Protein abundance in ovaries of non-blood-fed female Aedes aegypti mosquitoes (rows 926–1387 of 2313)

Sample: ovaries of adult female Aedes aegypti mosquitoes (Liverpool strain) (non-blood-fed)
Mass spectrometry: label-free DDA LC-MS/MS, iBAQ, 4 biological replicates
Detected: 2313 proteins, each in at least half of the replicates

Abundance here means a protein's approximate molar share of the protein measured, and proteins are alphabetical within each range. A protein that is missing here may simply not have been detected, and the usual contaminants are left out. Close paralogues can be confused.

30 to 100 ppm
uncharacterized protein KIAA1143 homolog (XP_001647746.1); esterase AAEL000016 (XP_001647845.1); diphosphomevalonate decarboxylase (XP_001648384.2); 1,5-anhydro-D-fructose reductase (XP_001648457.11); CDGSH iron-sulfur domain-containing protein 3, mitochondrial (XP_001648564.1); ubiquitin-conjugating enzyme E2-22 kDa (XP_001648569.1); ankyrin repeat and MYND domain-containing protein 2 (XP_001648596.1); AP-2 complex subunit sigma (XP_001648627.1); eukaryotic initiation factor 4A-III (XP_001648723.1); neurocalcin homolog (XP_001648788.1); cysteine--tRNA ligase, cytoplasmic (XP_001648945.2); ran-binding protein 3 (XP_001648952.2).
vacuolar protein sorting-associated protein VTA1 homolog (XP_001648971.2); grpE protein homolog, mitochondrial (XP_001649137.1); kynurenine--oxoglutarate transaminase 3 (XP_001649143.1); ribosome production factor 2 homolog (XP_001649208.2); nuclear receptor coactivator 5 (XP_001649256.2); coatomer subunit beta (XP_001649392.1); peptidyl-prolyl cis-trans isomerase-like 3 (XP_001649729.1); leucine carboxyl methyltransferase 1 (XP_001649746.1); uncharacterized protein C45G9.7 (XP_001649893.1); 1,2-dihydroxy-3-keto-5-methylthiopentene dioxygenase (XP_001649899.11); protein farnesyltransferase subunit beta (XP_001649963.1); probable ATP-dependent RNA helicase DDX20 isoform X1 (XP_001650004.2).
ras-related protein Rab-2A (XP_001650005.1); carbonic anhydrase (XP_001650043.1); GDP-mannose 4,6 dehydratase (XP_001650108.2); protein transport protein Sec24C (XP_001650130.2); reticulon-1 isoform X1 (XP_001650264.1); glycylpeptide N-tetradecanoyltransferase (XP_001650345.1); WD repeat-containing protein 61 (XP_001650506.1); annexin B10 isoform X1 (XP_001650849.1); lysosomal Pro-X carboxypeptidase (XP_001651053.1); GTP-binding protein 128up (XP_001651096.1); RNA-binding protein NOB1 (XP_001651182.2); protein PRRC1 (XP_001651220.2).
general odorant-binding protein 99a (XP_001651445.1); exosome complex exonuclease RRP42 (XP_001651510.2); NADH dehydrogenase [ubiquinone] 1 subunit C2 (XP_001651717.1); DNA-binding protein SMUBP-2 (XP_001651893.2); uncharacterized protein LOC5568054 (XP_001651990.1); V-type proton ATPase subunit H isoform X2 (XP_001652018.1); venom protease (XP_001652075.2); chromo domain-containing protein cec-1 (XP_001652164.1); serine/threonine-protein phosphatase 4 regulatory subunit 2 (XP_001652384.1); adenosine kinase (XP_001652432.2); nucleolar protein 58 (XP_001652441.1); eukaryotic translation elongation factor 1 epsilon-1 (XP_001652723.2).
protein transport protein Sec23A isoform X2 (XP_001652783.1); viral IAP-associated factor homolog (XP_001652851.2); uncharacterized protein LOC5569606 (XP_001652887.1); transmembrane protein 256 homolog (XP_001653054.1); inosine triphosphate pyrophosphatase (XP_001653334.1); protein maelstrom homolog (XP_001653340.1); probable GDP-L-fucose synthase (XP_001653344.1); ATP-dependent RNA helicase DBP2 (XP_001653435.1); aldehyde dehydrogenase, mitochondrial (XP_001653648.2); uncharacterized protein LOC5571407 isoform X2 (XP_001653660.2); ubiquitin fusion degradation protein 1 homolog isoform X1 (XP_001653664.1); glutathione synthetase isoform X2 (XP_001653706.2).
NTF2-related export protein (XP_001653822.1); pyridoxal kinase (XP_001653877.1); influenza virus NS1A-binding protein isoform X2 (XP_001654000.2); persulfide dioxygenase ETHE1, mitochondrial isoform X2 (XP_001654009.1); NADH dehydrogenase [ubiquinone] 1 beta subcomplex subunit 10 (XP_001654150.1); probable actin-related protein 2/3 complex subunit 2 (XP_001654200.1); selenium-binding protein 1-B (XP_001654322.2); gamma-soluble NSF attachment protein (XP_001654683.1); ras-like protein 2 (XP_001654734.1); lysosome-associated membrane glycoprotein 1 (XP_001654894.1); ATP-dependent RNA helicase Ddx1 (XP_001655375.2); trans-1,2-dihydrobenzene-1,2-diol dehydrogenase isoform X1 (XP_001655538.2trans-1).
actin-related protein 2 isoform X2 (XP_001655658.1); probable citrate synthase 2, mitochondrial (XP_001655739.1); MKI67 FHA domain-interacting nucleolar phosphoprotein (XP_001655849.1); putative RNA-binding protein 15 isoform X2 (XP_001655916.2); phenylalanine--tRNA ligase alpha subunit (XP_001656084.1); vacuolar protein sorting-associated protein 4B (XP_001656170.2); CD2 antigen cytoplasmic tail-binding protein 2 homolog isoform X1 (XP_001656211.1); B-cell receptor-associated protein 31 isoform X4 (XP_001656331.2); MMS19 nucleotide excision repair protein homolog isoform X2 (XP_001656411.1); cytosol aminopeptidase isoform X2 (XP_001656430.1); adenylosuccinate synthetase (XP_001656488.1); probable RNA-binding protein EIF1AD (XP_001656498.1).
inorganic pyrophosphatase isoform X1 (XP_001656515.2); tRNA-splicing ligase RtcB homolog (XP_001656701.1); F-box-like/WD repeat-containing protein TBL1XR1 (XP_001656940.1); U6 snRNA-associated Sm-like protein LSm1 (XP_001656966.1); diphosphoinositol polyphosphate phosphohydrolase 1 (XP_001657121.1); cytochrome b-c1 complex subunit Rieske, mitochondrial isoform X1 (XP_001657170.1); J domain-containing protein CG6693 (XP_001657176.1); uncharacterized protein LOC5578926 (XP_001657212.1); methionine aminopeptidase 1 (XP_001657229.1); ubiquitin thioesterase OTU1 (XP_001657253.1); coatomer subunit beta isoform X2 (XP_001657383.2); calcium channel flower isoform X1 (XP_001657464.1).
vitellogenin-A1-like (XP_001657509.1); nuclear cap-binding protein subunit 2 (XP_001657521.1); omega-amidase NIT2 (XP_001657673.2); NADH dehydrogenase [ubiquinone] 1 beta subcomplex subunit 8, mitochondrial (XP_001657727.1); leucine--tRNA ligase, cytoplasmic (XP_001657794.2); splicing factor U2af 38 kDa subunit (XP_001657976.1); uridine diphosphate glucose pyrophosphatase (XP_001658021.2); cysteine and histidine-rich domain-containing protein (XP_001658106.1); tRNA-dihydrouridine(47) synthase (XP_001658172.2); probable NADH dehydrogenase [ubiquinone] 1 alpha subcomplex subunit 12 (XP_001658194.1); protein FAM136A (XP_001658351.2); chromatin accessibility complex protein 1 (XP_001658389.1).
short/branched chain specific acyl-CoA dehydrogenase, mitochondrial (XP_001658431.1); protein valois (XP_001658432.1); uncharacterized protein LOC5569484 (XP_001658569.2); trafficking protein particle complex subunit 3 isoform X2 (XP_001658790.2); uncharacterized protein LOC5570040 (XP_001658930.1); cystathionine beta-synthase (XP_001659242.1); CAAX prenyl protease 1 homolog (XP_001659506.1); apolipophorin-3 (XP_001659524.1); sulfotransferase 1 family member D1 (XP_001659587.1); dynamin-1-like protein (XP_001659672.1); zinc finger CCHC domain-containing protein 8 homolog (XP_001659733.2); venom serine carboxypeptidase (XP_001659906.2).
3-hydroxyacyl-CoA dehydrogenase type-2 isoform X2 (XP_001659937.23-hydroxyacyl-CoAdehydroge); nucleoporin Nup37 (XP_001660021.2); probable phosphomannomutase (XP_001660162.2); apolipoprotein D (XP_001660225.2); DNA-directed RNA polymerase II subunit RPB9 (XP_001660391.1); retinal dehydrogenase 1 (XP_001660495.2); MICOS complex subunit Mic60 isoform X2 (XP_001660551.2); translocon-associated protein subunit beta (XP_001660576.1); signal recognition particle subunit SRP68 (XP_001660604.1); kelch domain-containing protein 4 (XP_001660646.2); NADH dehydrogenase [ubiquinone] 1 beta subcomplex subunit 9 (XP_001660686.1); ejaculatory bulb-specific protein 3 (XP_001660754.1).
1,4-alpha-glucan-branching enzyme (XP_001660945.11); YTH domain-containing protein 1 (XP_001661159.1); vacuolar protein sorting-associated protein 37B (XP_001661208.1); vacuolar protein sorting-associated protein 28 homolog (XP_001661380.1); DNA-directed RNA polymerases I, II, and III subunit RPABC1 (XP_001661404.1); vacuolar protein sorting-associated protein 29 (XP_001661488.1); 25S rRNA (cytosine-C(5))-methyltransferase nop2 (XP_001661560.2); actin-like protein 6A (XP_001661589.1); translation initiation factor eIF-2B subunit gamma (XP_001661660.2); uncharacterized protein LOC5574939 (XP_001661739.1); 39S ribosomal protein L41, mitochondrial (XP_001661823.1); succinate--CoA ligase (XP_001661866.1).
cytochrome c1, heme protein, mitochondrial (XP_001662013.1); L-lactate dehydrogenase (XP_001662150.1); pyridoxine-5-phosphate oxidase (XP_001662205.1); developmentally-regulated GTP-binding protein 2 (XP_001662357.1); 2-amino-3-ketobutyrate coenzyme A ligase, mitochondrial (XP_001662406.22-amino-3-ketobutyratecoen); uncharacterized protein LOC5576199 (XP_001662538.1); TIP41-like protein (XP_001662575.2); DNA replication licensing factor Mcm6 (XP_001662645.1); chromatin target of PRMT1 protein (XP_001662894.2); V-type proton ATPase subunit G (XP_001662942.1); nudC domain-containing protein 1 (XP_001662978.1); protein seele (XP_001663197.2).
putative helicase MOV-10 (XP_001663217.2); vitelline membrane protein 15a-1 (XP_001663218.2); coatomer subunit delta (XP_001663404.1); translocon-associated protein subunit delta (XP_001663469.1); protein lethal(2)essential for life (XP_001663495.1); serrate RNA effector molecule homolog isoform X5 (XP_001663545.1); catalase isoform X1 (XP_001663600.1); ras-related protein rab7 (XP_001663804.1); uncharacterized protein LOC23687553 (XP_011493157.1); choline-phosphate cytidylyltransferase B isoform X2 (XP_011493173.2); succinate--CoA ligase (XP_011493355.1); translocon-associated protein subunit gamma (XP_011493383.1).
dihydrolipoyllysine-residue succinyltransferase component of 2-oxoglutarate dehydrogenase complex, mitochondrial (XP_011493660.2); ubiquitin-conjugating enzyme E2 H (XP_021693219.1); glutamyl aminopeptidase isoform X1 (XP_021693429.1); phosphopantothenate--cysteine ligase (XP_021693543.1); kinesin heavy chain isoform X2 (XP_021693696.1); src substrate cortactin-like isoform X1 (XP_021693738.1); nuclear transcription factor Y subunit beta isoform X7 (XP_021693754.1); guanine deaminase (XP_021693845.1); protein lethal(2) giant larvae (XP_021694171.1); lymphokine-activated killer T-cell-originated protein kinase (XP_021694229.1); cytosolic purine 5-nucleotidase isoform X3 (XP_021694819.1); uridine phosphorylase 1 isoform X2 (XP_021694821.1).
39S ribosomal protein L32, mitochondrial (XP_021694846.1); adenylate kinase isoenzyme 6 homolog (XP_021694849.1); prostaglandin reductase 1 (XP_021694961.1); protein CWC15 homolog (XP_021694973.1); signal recognition particle 54 kDa protein (XP_021695011.1); vacuolar protein sorting-associated protein 41 homolog (XP_021695290.1); V-type proton ATPase subunit C isoform X2 (XP_021695404.1); splicing factor 3B subunit 3 isoform X1 (XP_021695623.1); calcyphosin-like protein isoform X2 (XP_021695780.1); RNA polymerase II degradation factor 1 isoform X2 (XP_021695990.1); vacuolar protein sorting-associated protein 35 isoform X3 (XP_021696034.1); histone deacetylase Rpd3 (XP_021696170.1).
probable rRNA-processing protein EBP2 homolog (XP_021696269.1); actin-binding LIM protein 2 isoform X4 (XP_021696328.1); AP-2 complex subunit mu (XP_021696370.1); ras-related protein Rac1 (XP_021696819.1); mitochondrial import receptor subunit TOM22 homolog (XP_021696955.1); 2-oxoglutarate dehydrogenase, mitochondrial isoform X3 (XP_021697105.12-oxoglutaratedehydrogenas); putative glutamate synthase (XP_021697111.1); NECAP-like protein CG9132 (XP_021697182.1); guanine nucleotide-binding protein subunit beta-1 (XP_021697430.1); F-actin-capping protein subunit alpha (XP_021697872.1); uncharacterized protein LOC5575133 (XP_021697897.1); FAS-associated factor 1 isoform X2 (XP_021697939.1).
acetyl-CoA carboxylase isoform X5 (XP_021698264.1); armadillo repeat-containing protein 6 homolog (XP_021698308.1); poly(rC)-binding protein 3 isoform X11 (XP_021698544.1); small integral membrane protein 12-A (XP_021698648.1); cleavage and polyadenylation specificity factor subunit CG7185 isoform X3 (XP_021698728.1); uncharacterized protein LOC5572208 isoform X1 (XP_021698780.1); tRNA (guanine(37)-N1)-methyltransferase (XP_021698796.1); receptor expression-enhancing protein 5 isoform X1 (XP_021698818.1); eukaryotic translation initiation factor 5B isoform X1 (XP_021698823.1); cold shock domain-containing protein CG9705 (XP_021698826.1); CAD protein (XP_021698953.1); LIM and SH3 domain protein Lasp isoform X1 (XP_021699000.1).
PDZ and LIM domain protein 7 isoform X1 (XP_021699214.1); phosphoribosyl pyrophosphate synthase-associated protein 2 isoform X2 (XP_021699396.1); DNA replication licensing factor MCM4 (XP_021699399.1); probable Ufm1-specific protease 1 (XP_021699698.1); superoxide dismutase (XP_021699793.1); 39S ribosomal protein L52, mitochondrial (XP_021699960.1); uncharacterized protein LOC5574376 (XP_021700082.1); pleckstrin homology domain-containing family F member 1 homolog (XP_021700187.1); peroxisomal multifunctional enzyme type 2 isoform X1 (XP_021700315.1); HEAT repeat-containing protein 3 (XP_021700574.1); non-lysosomal glucosylceramidase (XP_021700676.1); uncharacterized protein LOC5572647 (XP_021700810.1).
interferon-inducible double-stranded RNA-dependent protein kinase activator A homolog isoform X1 (XP_021701497.1); transformer-2 protein homolog beta-like isoform X2 (XP_021701668.1); dnaJ protein homolog 1 (XP_021701778.1); DNA-directed RNA polymerase II subunit RPB11 (XP_021702014.1); proteasome assembly chaperone 4 isoform X2 (XP_021702244.1); ubiquitin carboxyl-terminal hydrolase 7 (XP_021702261.1); leupaxin isoform X5 (XP_021702270.1); myosin heavy chain, muscle (XP_021702576.1); eukaryotic translation initiation factor 4 gamma 3 (XP_021702797.1); uncharacterized protein LOC5576894 (XP_021703285.1); protein Notchless (XP_021703839.1); ras-related protein Rab-5B (XP_021703865.1).
AP-2 complex subunit alpha (XP_021704065.1); mitochondrial import receptor subunit TOM20 homolog (XP_021704184.1); septin-1 isoform X2 (XP_021704188.1); ankyrin repeat domain-containing protein 13D isoform X1 (XP_021704340.1); protein sex-lethal isoform X2 (XP_021704539.1); protein singed isoform X3 (XP_021704547.1); uncharacterized protein LOC110677731 (XP_021704632.1); glucose-6-phosphate 1-dehydrogenase isoform X1 (XP_021704708.1); signal recognition particle subunit SRP72 (XP_021704857.1); uncharacterized protein LOC110677777 (XP_021704867.1); uncharacterized protein LOC5565044 isoform X2 (XP_021705279.1); mitochondrial import receptor subunit TOM40 homolog 1 (XP_021705463.1).
protein RCC2 homolog (XP_021705515.1); regulator of microtubule dynamics protein 1 isoform X3 (XP_021705652.1); UPF0488 protein CG14286 (XP_021705664.1); hsp90 co-chaperone Cdc37 (XP_021705712.1); probable sulfite oxidase, mitochondrial (XP_021706109.1); dynactin subunit 2 (XP_021706163.1); uncharacterized protein LOC110678186 (XP_021706501.1); CCA tRNA nucleotidyltransferase 1, mitochondrial (XP_021707045.1); NADH-ubiquinone oxidoreductase subunit 8 (XP_021707104.1); ras-related protein Rab-18A-like (XP_021707129.1); cytosolic Fe-S cluster assembly factor NUBP1 homolog (XP_021707203.1); poly(U)-binding-splicing factor half pint isoform X2 (XP_021707593.1).
eukaryotic peptide chain release factor subunit 1 (XP_021707889.1); glycerol-3-phosphate phosphatase-like (XP_021707935.1); fumarate hydratase, mitochondrial isoform X3 (XP_021708081.1); zinc finger RNA-binding protein isoform X2 (XP_021708160.1); phosphate carrier protein, mitochondrial (XP_021708170.1); ras-like protein 3 (XP_021708280.1); phosphatidylinositol-binding clathrin assembly protein LAP isoform X7 (XP_021708313.1); igLON family member 5 isoform X3 (XP_021708452.1); guanylate kinase isoform X3 (XP_021708767.1); TAR DNA-binding protein 43-like (XP_021708772.1); protein enhancer of sevenless 2B isoform X1 (XP_021709036.1); serine/threonine-protein phosphatase PP1-beta catalytic subunit isoform X2 (XP_021709146.1).
isochorismatase domain-containing protein 1-like (XP_021709200.1); uncharacterized protein LOC5580159 (XP_021709395.1); heat shock 70 kDa protein cognate 5 (XP_021709456.1); lissencephaly-1 homolog (XP_021709872.1); mitogen-activated protein kinase 14B isoform X1 (XP_021709976.1); synaptic functional regulator FMR1 isoform X6 (XP_021710006.1); succinate dehydrogenase [ubiquinone] flavoprotein subunit, mitochondrial (XP_021710180.1); dihydropyrimidinase isoform X4 (XP_021710303.1); putative mediator of RNA polymerase II transcription subunit 12 (XP_021710512.1); nucleoprotein TPR isoform X2 (XP_021710520.1); GTP-binding protein Rheb homolog (XP_021711486.1); flap endonuclease 1 (XP_021711510.1).
growth arrest and DNA damage-inducible proteins-interacting protein 1-like (XP_021711779.1); serine/threonine-protein kinase OSR1-like (XP_021711790.1); cell division cycle and apoptosis regulator protein 1-like (XP_021712234.1); bolA-like protein DDB_G0274169 (XP_021712295.1); ubiquitin carboxyl-terminal hydrolase MINDY-3 homolog (XP_021712460.1); uncharacterized protein C7orf50 homolog (XP_021712807.1); serine/threonine-protein phosphatase 2A activator-like (XP_021712902.1); glutamate dehydrogenase, mitochondrial isoform X2 (XP_021712992.1); transforming acidic coiled-coil-containing protein 2 isoform X4 (XP_021713133.1); uncharacterized protein LOC5574048 (XP_021713284.1); polypyrimidine tract-binding protein 2 isoform X8 (XP_021713310.1); cytochrome c oxidase subunit II (mitochondrion) (YP_009389262.1).

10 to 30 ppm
general transcription factor IIF subunit 1 (XP_001648068.1); glucose-induced degradation protein 8 homolog (XP_001648371.1); dihydrolipoyllysine-residue acetyltransferase component of pyruvate dehydrogenase complex, mitochondrial isoform X1 (XP_001648832.1); short coiled-coil protein homolog (XP_001648899.1); RRP15-like protein isoform X2 (XP_001649209.1); tRNA (guanine-N(7)-)-methyltransferase non-catalytic subunit wuho (XP_001649398.2); unc-112-related protein (XP_001649404.1); ATP-dependent (S)-NAD(P)H-hydrate dehydratase (XP_001649762.2); exosome complex component RRP43 (XP_001649768.1); signal recognition particle 19 kDa protein (XP_001650015.1); peroxisomal biogenesis factor 19 (XP_001650131.1).
ribosome biogenesis protein WDR12 homolog (XP_001650205.1); serine/threonine-protein phosphatase 5 (XP_001650298.2); tubulin beta chain isoform X1 (XP_001650332.1); uncharacterized protein CG13380 (XP_001650428.1); glycogen synthase kinase-3 beta isoform X2 (XP_001650547.1); U6 snRNA-associated Sm-like protein LSm4 (XP_001650762.1); dynein light chain roadblock-type 2 (XP_001650782.1); annexin B10 isoform X2 (XP_001650855.1); NADH dehydrogenase [ubiquinone] flavoprotein 2, mitochondrial (XP_001651019.1); caltractin (XP_001651213.1); histidine protein methyltransferase 1 homolog (XP_001651773.1).
histone acetyltransferase type B catalytic subunit (XP_001651817.1); eIF-2-alpha kinase activator GCN1 (XP_001651826.2); sulfotransferase family cytosolic 1B member 1 (XP_001651919.1); ribosome maturation protein SBDS (XP_001652129.1); dynein light chain Tctex-type isoform X2 (XP_001652154.1); RNA exonuclease 1 (XP_001652178.2); ATP-binding cassette sub-family F member 1 (XP_001652415.2); mesencephalic astrocyte-derived neurotrophic factor homolog (XP_001652674.1); protein LSM12 homolog A (XP_001652936.2); m7GpppX diphosphatase isoform X2 (XP_001653428.2); ubiquitin-conjugating enzyme E2 R2 (XP_001653472.1).
protein misato (XP_001653622.2); tRNA (guanine-N(7)-)-methyltransferase (XP_001653710.2); ankyrin repeat domain-containing protein 49 (XP_001653736.1); cathepsin B (XP_001653890.2); ATP-dependent RNA helicase dbp2 (XP_001653950.2); trifunctional enzyme subunit alpha, mitochondrial (XP_001654258.2); ribosome biogenesis protein BRX1 homolog (XP_001654329.2); translation initiation factor eIF-2B subunit alpha (XP_001654378.1); uncharacterized protein LOC5573216 (XP_001654431.1); histone RNA hairpin-binding protein (XP_001654544.1); coiled-coil domain-containing protein 25 (XP_001654684.1).
interferon-related developmental regulator 2 (XP_001654817.2); putative hydroxypyruvate isomerase (XP_001654840.2); F-actin-capping protein subunit beta (XP_001654929.2); protein Aatf (XP_001655038.2); protein FAM207A isoform X1 (XP_001655063.1); sorbitol dehydrogenase (XP_001655106.1); protein MAK16 homolog A (XP_001655305.2); squamous cell carcinoma antigen recognized by T-cells 3 (XP_001655775.1); tRNA selenocysteine 1-associated protein 1 (XP_001655804.1); tumor susceptibility gene 101 protein isoform X1 (XP_001656115.2); box C/D snoRNA protein 1 (XP_001656295.1).
THO complex subunit 7 homolog (XP_001656429.1); sorting nexin lst-4 (XP_001656772.1); peptidyl-prolyl cis-trans isomerase H (XP_001656850.1); 27 kDa hemolymph protein (XP_001656852.2); PHD finger-like domain-containing protein 5A (XP_001657126.1); uncharacterized protein LOC5578811 (XP_001657178.1); protein LTV1 homolog (XP_001657473.1); vitellogenin-A1-like (XP_001657506.2); DNA replication licensing factor Mcm7 (XP_001657714.1); RNA cytidine acetyltransferase (XP_001657833.1); WD repeat-containing protein 82 (XP_001658297.1).
actin-related protein 2/3 complex subunit 1A (XP_001658440.2); malignant T-cell-amplified sequence 1 homolog (XP_001658619.1); NADH dehydrogenase [ubiquinone] 1 beta subcomplex subunit 11, mitochondrial (XP_001658796.1); ribosomal L1 domain-containing protein CG13096 (XP_001659039.2); DIS3-like exonuclease 2 (XP_001659195.2); elongation factor Tu, mitochondrial (XP_001659326.1); NADH dehydrogenase [ubiquinone] 1 beta subcomplex subunit 5, mitochondrial (XP_001659703.1); 28S ribosomal protein S18c, mitochondrial (XP_001659742.2); acyl-CoA-binding protein homolog (XP_001659821.1); mitochondrial import receptor subunit TOM7 homolog (XP_001660268.1); nuclear cap-binding protein subunit 1 (XP_001660456.1).
chitinase-like protein Idgf4 (XP_001660748.2); succinate dehydrogenase [ubiquinone] iron-sulfur subunit, mitochondrial (XP_001660815.1); calcineurin subunit B type 2 (XP_001660865.1); vacuolar protein sorting-associated protein 16 homolog (XP_001660915.1); regulator of nonsense transcripts 2 (XP_001660932.2); activating signal cointegrator 1 complex subunit 1 (XP_001661326.1); ATPase ASNA1 homolog (XP_001661438.1); mannose-1-phosphate guanyltransferase alpha-A (XP_001662032.1); ras suppressor protein 1 (XP_001662051.2); uncharacterized protein LOC5575696 (XP_001662142.2); troponin C isoform X2 (XP_001662251.1).
protein max (XP_001662341.2); platelet-activating factor acetylhydrolase IB subunit beta homolog (XP_001662362.1); DNA replication licensing factor Mcm5 (XP_001662466.1); splicing factor 3A subunit 3 (XP_001662502.1); glucosidase 2 subunit beta (XP_001662536.1); N(G),N(G)-dimethylarginine dimethylaminohydrolase 1 (XP_001662541.1N(G)); protein archease-like (XP_001662944.2); isovaleryl-CoA dehydrogenase, mitochondrial (XP_001663227.2); coatomer subunit alpha (XP_001663309.2); probable ATP-dependent RNA helicase spindle-E (XP_001663402.2); oxygen-dependent coproporphyrinogen-III oxidase (XP_001663577.1).
RISC-loading complex subunit tarbp2 (XP_001663906.2); probable 3-hydroxyisobutyrate dehydrogenase, mitochondrial (XP_001664110.1); L-aminoadipate-semialdehyde dehydrogenase-phosphopantetheinyl transferase (XP_001664136.2); ketimine reductase mu-crystallin (XP_001664232.2); adenine phosphoribosyltransferase (XP_001664324.1); DNA-directed RNA polymerase II subunit RPB2 (XP_011493096.1); putative SERF-like protein (XP_011493374.1); esterase B1 (XP_011493543.2); 3-ketoacyl-CoA thiolase, mitochondrial (XP_011493552.23-ketoacyl-CoAthiolase); uncharacterized protein LOC5578654 isoform X1 (XP_021693052.1); prostatic acid phosphatase (XP_021693222.1).
extensin (XP_021693660.1); uncharacterized protein C14orf119 (XP_021693922.1); nuclear pore complex protein Nup93 (XP_021694125.1); casein kinase I (XP_021694649.1); calcium/calmodulin-dependent protein kinase type II alpha chain (XP_021694903.1); density-regulated protein homolog (XP_021695482.1); coiled-coil-helix-coiled-coil-helix domain-containing protein 7 (XP_021696527.1); uncharacterized protein LOC5569213 (XP_021696606.1); probable nucleoporin Nup54 isoform X3 (XP_021696645.1); putative serine protease F56F10.1 (XP_021697410.1); importin subunit alpha-6 (XP_021697593.1).
polyadenylate-binding protein 2 (XP_021697649.1); NADH dehydrogenase [ubiquinone] iron-sulfur protein 3, mitochondrial isoform X2 (XP_021697980.1); tripeptidyl-peptidase 2 (XP_021698409.1); nucleobindin-2 (XP_021698487.1); puromycin-sensitive aminopeptidase isoform X1 (XP_021698654.1); myb-like protein AA isoform X7 (XP_021699011.1); dopamine N-acetyltransferase isoform X2 (XP_021700195.1); superkiller viralicidic activity 2-like 2 (XP_021700749.1); methyltransferase-like 26 (XP_021700917.1); protein rigor mortis (XP_021701093.1); zinc finger CCCH domain-containing protein 15 homolog (XP_021701416.1).
apoptosis inhibitor 5 homolog (XP_021701664.1); coiled-coil domain-containing protein 93 (XP_021701842.1); collagen alpha-1(IV) chain (XP_021701996.1); coatomer subunit gamma (XP_021703192.1); major latex allergen Hev b 5 (XP_021703520.1); ornithine aminotransferase, mitochondrial isoform X2 (XP_021704182.1); mucin-5B (XP_021704231.1); golgin subfamily A member 2 (XP_021704283.1); RNMT-activating mini protein (XP_021704445.1); protein arginine N-methyltransferase 1 (XP_021704596.1); nuclear protein localization protein 4 homolog isoform X1 (XP_021704785.1).
pre-mRNA-splicing factor 38B isoform X1 (XP_021705127.1); E3 ubiquitin-protein ligase RNF126 (XP_021705203.1); uncharacterized protein LOC5565339 (XP_021705341.1); DNA cross-link repair 1A protein isoform X2 (XP_021705427.1); E3 SUMO-protein ligase RanBP2 isoform X4 (XP_021705723.1); nuclear transcription factor Y subunit alpha (XP_021705817.1); bifunctional 3-phosphoadenosine 5-phosphosulfate synthase isoform X2 (XP_021705883.1); cytoplasmic dynein 1 intermediate chain isoform X13 (XP_021706115.1); endophilin-A isoform X8 (XP_021706204.1); DNA-binding protein K10 (XP_021706628.1); serine/threonine-protein phosphatase 2B catalytic subunit 3 (XP_021707011.1).
protein transport protein Sec31A isoform X4 (XP_021709270.1); hydroxyacyl-coenzyme A dehydrogenase, mitochondrial isoform X1 (XP_021709292.1); fibulin-2 isoform X2 (XP_021709534.1); CCR4-NOT transcription complex subunit 7 isoform X2 (XP_021710823.1); actin-related protein 2/3 complex subunit 3-like (XP_021712667.1); GSK3-beta interaction protein-like (XP_021712774.1); DEAD-box helicase Dbp80 (XP_021713033.1); tubulin--tyrosine ligase-like protein 12 (XP_021713150.1).